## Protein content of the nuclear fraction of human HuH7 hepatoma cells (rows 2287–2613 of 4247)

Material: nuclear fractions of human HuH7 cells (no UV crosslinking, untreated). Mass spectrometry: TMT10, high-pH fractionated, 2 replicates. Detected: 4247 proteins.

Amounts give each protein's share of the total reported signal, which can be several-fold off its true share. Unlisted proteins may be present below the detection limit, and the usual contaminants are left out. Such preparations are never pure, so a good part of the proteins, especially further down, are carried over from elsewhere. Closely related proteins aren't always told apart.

2287. Sterol O-acyltransferase 1 (SOAT1)	60 ppm
2288. Microtubule-associated tumor suppressor 1 (MTUS1)	60 ppm
2289. Ataxin-2 (ATXN2)	60 ppm
2290. Lys-63-specific deubiquitinase BRCC36 (BRCC3)	60 ppm
2291. Collagen alpha-1(XVIII) chain (COL18A1)	60 ppm
2292. Death-associated protein kinase 1 (DAPK1)	60 ppm
2293. DCN1-like protein 4 (DCUN1D4)	60 ppm
2294. Lipoamide acyltransferase component of branched-chain alpha-keto acid dehydrogenase complex, mitochondrial (DBT)	60 ppm
2295. Pre-mRNA-splicing factor SPF27 (BCAS2)	60 ppm
2296. Cadherin-1 (CDH1)	60 ppm
2297. Coiled-coil domain-containing protein 50 (CCDC50)	60 ppm
2298. RNA polymerase-associated protein RTF1 homolog (RTF1)	60 ppm
2299. Cyclin-dependent kinase 2 (CDK2)	60 ppm
2300. Hyaluronidase-2 (HYAL2)	60 ppm
2301. Vesicle-trafficking protein SEC22b (SEC22B)	59 ppm
2302. Protein FAM98B (FAM98B)	59 ppm
2303. Ras-related protein Rab-7a (RAB7A)	59 ppm
2304. UPF0711 protein C18orf21 (C18orf21)	59 ppm
2305. Centrosome-associated protein 350 (CEP350)	59 ppm
2306. Glycogen synthase kinase-3 alpha (GSK3A)	59 ppm
2307. Chromosome 12 open reading frame 43, isoform CRA_a (C12ORF43)	59 ppm
2308. S-phase kinase-associated protein 2 (SKP2)	59 ppm
2309. Peroxisomal biogenesis factor 3 (PEX3)	59 ppm
2310. Mediator of RNA polymerase II transcription subunit 20 (MED20)	59 ppm
2311. V-type proton ATPase subunit d 1 (ATP6V0D1)	58 ppm
2312. Proteasome subunit alpha type-3 (PSMA3)	58 ppm
2313. Phosphatidylinositol 5-phosphate 4-kinase type-2 beta (PIP4K2B)	58 ppm
2314. Cleavage and polyadenylation specificity factor subunit 4 (CPSF4)	58 ppm
2315. Bridge-like lipid transfer protein family member 3B (BLTP3B)	58 ppm
2316. 40S ribosomal protein S15 (RPS15)	58 ppm
2317. INO80 complex subunit E (INO80E)	58 ppm
2318. Zinc finger protein 646 (ZNF646)	58 ppm
2319. Guanine nucleotide-binding protein subunit alpha-11 (GNA11)	58 ppm
2320. 5'-3' exonuclease PLD3 (PLD3)	58 ppm
2321. RNA-binding protein 4 (RBM4)	58 ppm
2322. Kinetochore protein Nuf2 (NUF2)	58 ppm
2323. Tigger transposable element-derived protein 2 (TIGD2)	58 ppm
2324. Vesicle-fusing ATPase (NSF)	58 ppm
2325. Gamma-glutamyl hydrolase (GGH)	58 ppm
2326. Peptidyl-prolyl cis-trans isomerase (PPIH)	58 ppm
2327. Germ cell-less protein-like 1 (GMCL1)	58 ppm
2328. Oligosaccharyltransferase complex subunit OSTC (OSTC)	58 ppm
2329. Cell division control protein 42 homolog (CDC42)	58 ppm
2330. E3 ubiquitin-protein ligase RBX1 (RBX1)	58 ppm
2331. Mediator of RNA polymerase II transcription subunit 26 (MED26)	57 ppm
2332. Activating signal cointegrator 1 complex subunit 2 (ASCC2)	57 ppm
2333. N(6)-adenosine-methyltransferase non-catalytic subunit METTL14 (METTL14)	57 ppm
2334. AT-rich interactive domain-containing protein 3B (ARID3B)	57 ppm
2335. Lipase maturation factor 2 (LMF2)	57 ppm
2336. E3 ubiquitin-protein ligase COP1 (COP1)	57 ppm
2337. Kinetochore protein NDC80 homolog (NDC80)	57 ppm
2338. Dimethyladenosine transferase 2, mitochondrial (TFB2M)	57 ppm
2339. A-kinase anchor protein 1, mitochondrial (AKAP1)	57 ppm
2340. Histidine protein methyltransferase 1 homolog (METTL18)	57 ppm
2341. Ran-binding protein 9 (RANBP9)	57 ppm
2342. Palladin (PALLD)	57 ppm
2343. Polypyrimidine tract-binding protein 2 (PTBP2)	57 ppm
2344. Proteasome subunit alpha type-4 (PSMA4)	57 ppm
2345. BTB/POZ domain-containing adapter for CUL3-mediated RhoA degradation protein 3 (KCTD10)	57 ppm
2346. Bifunctional polynucleotide phosphatase/kinase (PNKP)	57 ppm
2347. F-box only protein 38 (FBXO38)	57 ppm
2348. DENN domain-containing protein 2B (DENND2B)	57 ppm
2349. Vascular endothelial zinc finger 1 (VEZF1)	57 ppm
2350. Protein S100-A10 (S100A10)	57 ppm
2351. Eukaryotic translation initiation factor 3 subunit D (EIF3D)	57 ppm
2352. Protein LSM12 (LSM12)	57 ppm
2353. Methylcrotonoyl-CoA carboxylase 2 isoform 1 (MCCC2)	57 ppm
2354. NADH-cytochrome b5 reductase 3 (CYB5R3)	57 ppm
2355. N-alpha-acetyltransferase 16, NatA auxiliary subunit (NAA16)	57 ppm
2356. Myotubularin-related protein 5 (SBF1)	57 ppm
2357. Kanadaptin (SLC4A1AP)	56 ppm
2358. E3 ubiquitin-protein ligase Hakai (CBLL1)	56 ppm
2359. Protein NEDD1 (NEDD1)	56 ppm
2360. Desmuslin, isoform CRA_a (SYNM)	56 ppm
2361. Ubiquitin recognition factor in ER-associated degradation protein 1 (UFD1)	56 ppm
2362. Poly(A) RNA polymerase, mitochondrial (MTPAP)	56 ppm
2363. CKLF-like MARVEL transmembrane domain-containing protein 6 (CMTM6)	56 ppm
2364. Citrate synthase, mitochondrial (CS)	56 ppm
2365. Centrosomal protein of 55 kDa (CEP55)	56 ppm
2366. Cochlin (COCH)	56 ppm
2367. Testis-expressed sequence 30 protein (TEX30)	56 ppm
2368. General transcription factor IIF subunit 2 (GTF2F2)	56 ppm
2369. Transcription initiation factor TFIID subunit 4 (TAF4)	56 ppm
2370. Nuclear ubiquitous casein and cyclin-dependent kinase substrate 1 (NUCKS1)	56 ppm
2371. NEDD4-like E3 ubiquitin-protein ligase WWP1 (WWP1)	56 ppm
2372. Pyruvate dehydrogenase protein X component, mitochondrial (PDHX)	56 ppm
2373. Small nuclear ribonucleoprotein-associated proteins B and B' (A8MT02)	55 ppm
2374. Maternal embryonic leucine zipper kinase (MELK)	55 ppm
2375. Dedicator of cytokinesis protein 9 (DOCK9)	55 ppm
2376. ER membrane protein complex subunit 2 (EMC2)	55 ppm
2377. Zinc finger and BTB domain-containing protein 7A (ZBTB7A)	55 ppm
2378. KAT8 regulatory NSL complex subunit 2 (KANSL2)	55 ppm
2379. V-type proton ATPase proteolipid subunit (ATP6V0C)	55 ppm
2380. Zinc finger protein 655 (ZNF655)	55 ppm
2381. Beta-1,4-glucuronyltransferase 1 (B4GAT1)	55 ppm
2382. NADH dehydrogenase [ubiquinone] flavoprotein 3, mitochondrial (NDUFV3)	55 ppm
2383. Rab GDP dissociation inhibitor beta (GDI2)	55 ppm
2384. Proteasome subunit alpha type-1 (PSMA1)	55 ppm
2385. Male-specific lethal 1 homolog (MSL1)	55 ppm
2386. Zinc finger and BTB domain-containing protein 38 (ZBTB38)	55 ppm
2387. POZ-, AT hook-, and zinc finger-containing protein 1 (PATZ1)	55 ppm
2388. AP-3 complex subunit beta-1 (AP3B1)	55 ppm
2389. Myotubularin-related protein 10 (MTMR10)	55 ppm
2390. Complement C4-A (C4A)	54 ppm
2391. COP9 constitutive photomorphogenic-like protein subunit 4 isoform 2 (COPS4)	54 ppm
2392. RNA polymerase I-specific transcription initiation factor RRN3 (RRN3)	54 ppm
2393. Ras-related protein Ral-A (RALA)	54 ppm
2394. Enoyl-CoA hydratase, mitochondrial (ECHS1)	54 ppm
2395. Calreticulin (CALR)	54 ppm
2396. Protein HEXIM1 (HEXIM1)	54 ppm
2397. Zinc finger protein 724 (ZNF724)	54 ppm
2398. tRNA methyltransferase 10 homolog C (TRMT10C)	54 ppm
2399. Bifunctional purine biosynthesis protein ATIC (ATIC)	54 ppm
2400. Pre-B-cell leukemia transcription factor 1 (PBX1)	54 ppm
2401. Serine/threonine-protein kinase haspin (HASPIN)	54 ppm
2402. DNA-directed RNA polymerase II subunit RPB4 (POLR2D)	54 ppm
2403. Guanine nucleotide-binding protein subunit alpha-12 (GNA12)	54 ppm
2404. N-terminal kinase-like protein (SCYL1)	54 ppm
2405. Zinc finger and BTB domain-containing protein 4 (ZBTB4)	54 ppm
2406. Outer dense fiber protein 2 (ODF2)	54 ppm
2407. DNA-directed RNA polymerase III subunit RPC5 (POLR3E)	54 ppm
2408. Zinc finger and BTB domain-containing protein 3 (ZBTB3)	54 ppm
2409. Adenylosuccinate lyase (ADSL)	54 ppm
2410. Shootin-1 (SHTN1)	54 ppm
2411. Calcium uniporter protein, mitochondrial (MCU)	53 ppm
2412. Calcium-transporting ATPase (ATP2C1)	53 ppm
2413. BRCA2 and CDKN1A-interacting protein (BCCIP)	53 ppm
2414. Translocating chain-associated membrane protein 1 (TRAM1)	53 ppm
2415. Splicing factor 3B subunit 4 (SF3B4)	53 ppm
2416. Acidic leucine-rich nuclear phosphoprotein 32 family member A (ANP32A)	53 ppm
2417. 5-cytosine rRNA methyltransferase NSUN4 (NSUN4)	53 ppm
2418. CDK5 regulatory subunit-associated protein 3 (CDK5RAP3)	53 ppm
2419. ATPase, H+ transporting, lysosomal accessory protein 1, isoform CRA_c (ATP6AP1)	53 ppm
2420. Zinc finger protein 770 (ZNF770)	53 ppm
2421. Condensin-2 complex subunit H2 (NCAPH2)	53 ppm
2422. EH domain-containing protein 1 (EHD1)	53 ppm
2423. Casein kinase II subunit alpha' (CSNK2A2)	53 ppm
2424. Glycine--tRNA ligase (GARS1)	53 ppm
2425. DnaJ (Hsp40) homolog, subfamily B, member 12, isoform CRA_c (DNAJB12)	53 ppm
2426. Chromatin target of PRMT1 protein (CHTOP)	53 ppm
2427. Transmembrane emp24 domain-containing protein 10 (TMED10)	52 ppm
2428. Ankyrin repeat domain-containing protein 17 (ANKRD17)	52 ppm
2429. NADH dehydrogenase [ubiquinone] 1 beta subcomplex subunit 10 (NDUFB10)	52 ppm
2430. Transcription factor Sp2 (SP2)	52 ppm
2431. Nucleus accumbens-associated protein 1 (NACC1)	52 ppm
2432. Protein GOLM2 (GOLM2)	52 ppm
2433. Chromosome 14 open reading frame 111, isoform CRA_a (FCF1)	52 ppm
2434. Beta-1,4-galactosyltransferase 7 (B4GALT7)	52 ppm
2435. Protein FAM64A (FAM64A)	52 ppm
2436. Serine/threonine-protein phosphatase (PPP5C)	52 ppm
2437. Zinc finger Ran-binding domain-containing protein 2 (ZRANB2)	52 ppm
2438. DNA repair protein RAD51 homolog 1 (RAD51)	52 ppm
2439. RNA 3'-terminal phosphate cyclase (RTCA)	52 ppm
2440. Chromosome transmission fidelity protein 18 homolog (CHTF18)	52 ppm
2441. Small ribosomal subunit protein eS27 (RPS27)	52 ppm
2442. Retroelement silencing factor 1 (RESF1)	52 ppm
2443. Large ribosomal subunit protein bL19m (MRPL19)	52 ppm
2444. Zinc finger protein 691 (ZNF691)	52 ppm
2445. Partner and localizer of BRCA2 (PALB2)	52 ppm
2446. tRNA (adenine(58)-N(1))-methyltransferase catalytic subunit TRMT61A (TRMT61A)	52 ppm
2447. Peroxiredoxin-2 (PRDX2)	52 ppm
2448. INO80 complex subunit D (INO80D)	52 ppm
2449. Telomerase RNA component interacting RNase (TRIR)	51 ppm
2450. Unconventional myosin-IXa (MYO9A)	51 ppm
2451. F-box only protein 11 (FBXO11)	51 ppm
2452. Prolyl 4-hydroxylase subunit alpha-2 (P4HA2)	51 ppm
2453. SRSF protein kinase 2 (SRPK2)	51 ppm
2454. Mitotic spindle assembly checkpoint protein MAD2A (MAD2L1)	51 ppm
2455. Tryptophan--tRNA ligase, mitochondrial (WARS2)	51 ppm
2456. Histone H2B type F-S (H2BC12L)	51 ppm
2457. Transaldolase (TALDO1)	51 ppm
2458. Ribonuclease H2 subunit B (RNASEH2B)	51 ppm
2459. eEF1A lysine and N-terminal methyltransferase (METTL13)	51 ppm
2460. Aldehyde dehydrogenase, mitochondrial (ALDH2)	51 ppm
2461. KIF-binding protein (KIFBP)	51 ppm
2462. Mitochondrial import receptor subunit TOM40 homolog (TOMM40)	51 ppm
2463. Ataxin-7-like protein 3 (ATXN7L3)	51 ppm
2464. Receptor expression-enhancing protein (REEP4)	51 ppm
2465. TAF5-like RNA polymerase II p300/CBP-associated factor-associated factor 65 kDa subunit 5L (TAF5L)	51 ppm
2466. Serine/threonine-protein phosphatase 6 catalytic subunit (PPP6C)	51 ppm
2467. Polypeptide N-acetylgalactosaminyltransferase (POC1B-GALNT4)	51 ppm
2468. Peptidyl-prolyl cis-trans isomerase F, mitochondrial (PPIF)	50 ppm
2469. Methylcytosine dioxygenase TET3 (TET3)	50 ppm
2470. Ubiquitin carboxyl-terminal hydrolase 14 (USP14)	50 ppm
2471. Calpain-1 catalytic subunit (CAPN1)	50 ppm
2472. Protein argonaute-2 (AGO2)	50 ppm
2473. Large ribosomal subunit protein uL24 (RPL26)	50 ppm
2474. SH3 domain-binding protein 1 (SH3BP1)	50 ppm
2475. E3 ubiquitin-protein ligase HECTD1 (HECTD1)	50 ppm
2476. Clathrin light chain A (CLTA)	50 ppm
2477. Aryl hydrocarbon receptor (AHR)	50 ppm
2478. Small ribosomal subunit protein uS5m (MRPS5)	50 ppm
2479. Dual specificity mitogen-activated protein kinase kinase 3 (MAP2K3)	50 ppm
2480. Nucleoporin p58/p45 (NUP58)	50 ppm
2481. Transcription factor E3 (TFE3)	50 ppm
2482. Serine/threonine-protein kinase 40 (STK40)	50 ppm
2483. 52 kDa repressor of the inhibitor of the protein kinase (THAP12)	50 ppm
2484. Pyruvate dehydrogenase E1 component subunit beta, mitochondrial (PDHB)	50 ppm
2485. Vesicle-associated membrane protein-associated protein A (VAPA)	50 ppm
2486. Sigma intracellular receptor 2 (TMEM97)	50 ppm
2487. Ornithine aminotransferase, mitochondrial (OAT)	50 ppm
2488. Ubiquitin carboxyl-terminal hydrolase 9X (USP9X)	50 ppm
2489. Ubiquitin carboxyl-terminal hydrolase 54 (USP54)	50 ppm
2490. G patch domain-containing protein 2 (GPATCH2)	50 ppm
2491. Exocyst complex component 7 (EXOC7)	50 ppm
2492. 26S proteasome non-ATPase regulatory subunit 13 (PSMD13)	49 ppm
2493. Mitochondrial carrier homolog 2 (MTCH2)	49 ppm
2494. Inhibitor of growth protein 4 (ING4)	49 ppm
2495. Cleavage stimulation factor subunit 2 (CSTF2)	49 ppm
2496. RNA transcription, translation and transport factor protein (RTRAF)	49 ppm
2497. AP-2 complex subunit sigma (AP2S1)	49 ppm
2498. Histone RNA hairpin-binding protein (SLBP)	49 ppm
2499. Nucleosome assembly protein 1-like 4 (NAP1L4)	49 ppm
2500. Zinc finger and SCAN domain-containing protein 2 (ZSCAN2)	49 ppm
2501. Malignant T-cell-amplified sequence 1 (MCTS1)	49 ppm
2502. PRKR-interacting protein 1 (PRKRIP1)	49 ppm
2503. Thioredoxin domain-containing protein 5 (TXNDC5)	49 ppm
2504. Transcription factor SOX-4 (SOX4)	49 ppm
2505. WD repeat-containing protein 26 (WDR26)	49 ppm
2506. UBX domain-containing protein 7 (UBXN7)	49 ppm
2507. Large ribosomal subunit protein eL38 (RPL38)	49 ppm
2508. Pericentrin (PCNT)	49 ppm
2509. Protein MMS22-like (MMS22L)	49 ppm
2510. FERM, RhoGEF and pleckstrin domain-containing protein 2 (FARP2)	49 ppm
2511. Peroxisomal acyl-coenzyme A oxidase 1 (ACOX1)	49 ppm
2512. Squalene synthase (FDFT1)	49 ppm
2513. Zinc finger protein 62 homolog (ZFP62)	49 ppm
2514. Cell cycle progression protein 1 (CCPG1)	49 ppm
2515. Upstream-binding protein 1 (UBP1)	49 ppm
2516. Metal transporter CNNM3 (CNNM3)	49 ppm
2517. Retinitis pigmentosa 9 protein (RP9)	49 ppm
2518. Septin 6, isoform CRA_b (SEPT6)	49 ppm
2519. Metal regulatory transcription factor 1 (MTF1)	49 ppm
2520. Endoplasmic reticulum-Golgi intermediate compartment protein 3 (ERGIC3)	48 ppm
2521. Zinc finger protein 346 (ZNF346)	48 ppm
2522. Signal-induced proliferation-associated protein 1 (SIPA1)	48 ppm
2523. Structure-specific endonuclease subunit EME1 (EME1)	48 ppm
2524. Putative ATP-dependent DNA helicase DDX12 (DDX12P)	48 ppm
2525. Procollagen-lysine,2-oxoglutarate 5-dioxygenase 2 (PLOD2)	48 ppm
2526. HMG box transcription factor BBX (BBX)	48 ppm
2527. 5'-3' exoribonuclease 1 (XRN1)	48 ppm
2528. 3-hydroxy-3-methylglutaryl-coenzyme A reductase (HMGCR)	48 ppm
2529. Archain 1, isoform CRA_a (ARCN1)	48 ppm
2530. Glutathione S-transferase 3, mitochondrial (MGST3)	48 ppm
2531. Ribonucleoside-diphosphate reductase large subunit (RRM1)	48 ppm
2532. 26S proteasome regulatory subunit 7 (PSMC2)	48 ppm
2533. Ras-related protein Rab-8A (RAB8A)	48 ppm
2534. DNA ligase 1 (LIG1)	48 ppm
2535. Ubiquitin-conjugating enzyme E2 S (UBE2S)	48 ppm
2536. Myc-associated zinc finger protein (MAZ)	48 ppm
2537. Nuclear respiratory factor 1 (NRF1)	48 ppm
2538. Serine/threonine-protein phosphatase 2A 65 kDa regulatory subunit A beta isoform (PPP2R1B)	48 ppm
2539. Nonsense-mediated mRNA decay factor SMG8 (SMG8)	48 ppm
2540. Probable fibrosin-1 (FBRS)	48 ppm
2541. Glycoprotein-N-acetylgalactosamine 3-beta-galactosyltransferase 1 (C1GALT1)	48 ppm
2542. Kinesin light chain 2 (KLC2)	48 ppm
2543. Inactive tyrosine-protein kinase PEAK1 (PEAK1)	48 ppm
2544. NADPH--cytochrome P450 reductase (POR)	48 ppm
2545. Myosin regulatory light chain 12A (MYL12A)	47 ppm
2546. ARF GTPase-activating protein GIT1 (GIT1)	47 ppm
2547. Ataxin-10 (ATXN10)	47 ppm
2548. E3 ubiquitin-protein ligase listerin (LTN1)	47 ppm
2549. Zinc finger protein 664 (ZNF664)	47 ppm
2550. Aminoacyl tRNA synthase complex-interacting multifunctional protein 1 (AIMP1)	47 ppm
2551. Unconventional myosin-Va (MYO5A)	47 ppm
2552. Isocitrate dehydrogenase [NADP] cytoplasmic (IDH1)	47 ppm
2553. Thioredoxin-like protein 4A (TXNL4A)	47 ppm
2554. Superkiller complex protein 3 (SKIC3)	47 ppm
2555. Tubulin alpha-4A chain (TUBA4A)	47 ppm
2556. Microtubule-associated protein RP/EB family member 1 (MAPRE1)	47 ppm
2557. RecQ-mediated genome instability protein 1 (RMI1)	47 ppm
2558. Inositol hexakisphosphate and diphosphoinositol-pentakisphosphate kinase 2 (PPIP5K2)	47 ppm
2559. Glycerol-3-phosphate dehydrogenase, mitochondrial (GPD2)	47 ppm
2560. Elongator complex protein 1 (ELP1)	47 ppm
2561. SLAIN motif-containing protein 2 (SLAIN2)	47 ppm
2562. Sentrin-specific protease 2 (SENP2)	47 ppm
2563. Mitochondrial ribosome-associated GTPase 2 (MTG2)	47 ppm
2564. GPI-anchor transamidase component PIGU (PIGU)	47 ppm
2565. Syntaxin-3 (STX3)	47 ppm
2566. TATA box-binding protein-associated factor RNA polymerase I subunit B (TAF1B)	47 ppm
2567. FLYWCH-type zinc finger-containing protein 1 (FLYWCH1)	47 ppm
2568. KH domain-containing, RNA-binding, signal transduction-associated protein 3 (KHDRBS3)	47 ppm
2569. Small ribosomal subunit protein uS8 (RPS15A)	47 ppm
2570. Annexin A6 (ANXA6)	47 ppm
2571. Dynein light chain 1, cytoplasmic (DYNLL1)	47 ppm
2572. Elongation factor Ts, mitochondrial (TSFM)	47 ppm
2573. 1-phosphatidylinositol 4,5-bisphosphate phosphodiesterase beta-3 (PLCB3)	47 ppm
2574. Homeobox-containing protein 1 (HMBOX1)	47 ppm
2575. SWI/SNF-related matrix-associated actin-dependent regulator of chromatin subfamily A-like protein 1 (SMARCAL1)	47 ppm
2576. Serine--tRNA ligase, mitochondrial (SARS2)	47 ppm
2577. Tyrosine-protein phosphatase non-receptor type 1 (PTPN1)	46 ppm
2578. TATA-box-binding protein (TBP)	46 ppm
2579. Programmed cell death protein 2-like (PDCD2L)	46 ppm
2580. Nuclear receptor subfamily 2 group F member 6 (NR2F6)	46 ppm
2581. Programmed cell death 6-interacting protein (PDCD6IP)	46 ppm
2582. D-aminoacyl-tRNA deacylase 1 (DTD1)	46 ppm
2583. Transcription initiation factor IIE subunit beta (GTF2E2)	46 ppm
2584. Transgelin-2 (TAGLN2)	46 ppm
2585. Intersectin-1 (ITSN1)	46 ppm
2586. Cell division control protein 45 homolog (CDC45)	46 ppm
2587. Rho GTPase-activating protein 39 (ARHGAP39)	46 ppm
2588. Zinc finger protein 740 (ZNF740)	46 ppm
2589. Arf-GAP domain and FG repeat-containing protein 1 (AGFG1)	46 ppm
2590. Peptidyl-prolyl cis-trans isomerase (PPIE)	46 ppm
2591. Methylglutaconyl-CoA hydratase, mitochondrial (AUH)	46 ppm
2592. CCR4-NOT transcription complex subunit 9 (CNOT9)	46 ppm
2593. Protein PRRC2B (PRRC2B)	46 ppm
2594. Ras-related protein Rab-13 (RAB13)	46 ppm
2595. Glycoprotein endo-alpha-1,2-mannosidase (MANEA)	46 ppm
2596. Twinfilin-1 (TWF1)	46 ppm
2597. Activity-dependent neuroprotector homeobox protein 2 (ADNP2)	46 ppm
2598. E3 SUMO-protein ligase KIAA1586 (KIAA1586)	46 ppm
2599. Beta-galactoside alpha-2,6-sialyltransferase 1 (ST6GAL1)	46 ppm
2600. Tubulin gamma-1 chain (TUBG1)	46 ppm
2601. Zinc finger protein 8 (ZNF8)	46 ppm
2602. Alpha-parvin (PARVA)	45 ppm
2603. TATA box-binding protein-associated factor RNA polymerase I subunit C (TAF1C)	45 ppm
2604. Rab11 family-interacting protein 1 (RAB11FIP1)	45 ppm
2605. Transcription elongation factor, mitochondrial (TEFM)	45 ppm
2606. 3-hydroxyacyl-CoA dehydrogenase type-2 (HSD17B10)	45 ppm
2607. Fanconi-associated nuclease 1 (FAN1)	45 ppm
2608. BRISC and BRCA1-A complex member 2 (BABAM2)	45 ppm
2609. Deoxynucleotidyltransferase terminal-interacting protein 1 (DNTTIP1)	45 ppm
2610. Actin-histidine N-methyltransferase (SETD3)	45 ppm
2611. Regulator of nonsense transcripts 3B (UPF3B)	45 ppm
2612. UPF0688 protein C1orf174 (C1orf174)	45 ppm
2613. Exportin-4 (XPO4)	45 ppm